Title: Replicative DNA helicase (dnaB), Pseudomonas putida

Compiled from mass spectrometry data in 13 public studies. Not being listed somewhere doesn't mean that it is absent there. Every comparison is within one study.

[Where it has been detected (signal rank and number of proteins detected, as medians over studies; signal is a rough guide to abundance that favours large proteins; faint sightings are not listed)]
- cultured cells; rank 1000 of 2000 (12 studies, middle half 810 to 1200)

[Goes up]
- 2-aminoethylphosphonate as sole phosphorus source vs low phosphate, in membrane-enriched fraction of cultured Pseudomonas putida BIRD-1 ΔaepXVW mutant cells: 6.7x (n=3)

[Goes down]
- 48 h vs 8 h in deepwell plates, in Pseudomonas putida KT2440 engineered strain 2595: 3.8x (n=3)
- 24 h vs 8 h in tubes, in Pseudomonas putida KT2440 engineered strain 2595: 1.9x (n=3)
- 48 h vs 8 h in tubes, in Pseudomonas putida KT2440 engineered strain 2595: 3.2x (n=3)
- CRISPRi of PP_0226, PP_2339, PP_3365 vs control strain, in Pseudomonas putida KT2440 cultures: 6.3x (n=3)

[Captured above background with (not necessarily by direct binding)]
- PQQ2 probe vs native PQQ, in Pseudomonas putida KT2440 cells labeled in situ and enriched on streptavidin: 2.1x (n=4)